LPA 18:2

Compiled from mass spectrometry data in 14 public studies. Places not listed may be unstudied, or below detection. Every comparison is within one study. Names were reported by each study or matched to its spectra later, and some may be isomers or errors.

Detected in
• blood serum (Homo sapiens): 5 studies
• blood plasma (Homo sapiens): 3 studies
• cultured cells (Cryptococcus neoformans): 1 study
• blood serum (Homo sapiens with Plasmodium falciparum): 1 study
• saliva (Homo sapiens): 1 study
• feces (Homo sapiens): 1 study
• Neuro2A cells (Mus musculus): 1 study
• liver (Mus musculus): 1 study
• blood plasma (Mus musculus): 1 study
• cultured cells (Trypanosoma brucei brucei): 1 study

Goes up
• cultured bloodstream-form Trypanosoma brucei brucei strain 427 cells; MIPS15 (1 µM, 5 h) vs DMSO: 1.6-fold (n=4)

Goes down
• serum of male student race walkers; immediately after race walking vs before exercise: 1.6-fold (n=19)